Gmppa (Mannose-1-phosphate guanylyltransferase regulatory subunit alpha), Drosophila melanogaster [Q8SXU3]

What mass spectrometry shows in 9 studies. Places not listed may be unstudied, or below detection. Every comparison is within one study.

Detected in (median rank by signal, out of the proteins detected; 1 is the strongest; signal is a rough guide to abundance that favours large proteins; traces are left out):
• S2R+ cells; no. 1500 of 4200 (1 study)
• preblastoderm embryo extract; no. 1300 of 2500 (1 study)
• larva; no. 1900 of 5100 (2 studies, 1500 to 2300)
• prepupa; no. 2300 of 6900 (1 study)
• midgut; no. 1400 of 2400 (1 study)
• testis; no. 2400 of 5700 (1 study)
• head; no. 3400 of 5800 (2 studies, 3200 to 3700)

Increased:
• P. entomophila infection (6 h) vs uninfected [dissected guts of adult male Drosophila melanogaster]: 2.1x (n=5)
• P. entomophila infection (16 h) vs uninfected [dissected guts of adult male Drosophila melanogaster]: 2.5x (n=5)
• P. entomophila infection (16 h) vs uninfected [dissected guts of adult female Drosophila melanogaster]: 3.1x (n=5)

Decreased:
• Virilizer knockdown vs lacZ control knockdown [Drosophila S2R+ cells]: 1.5x (n=4)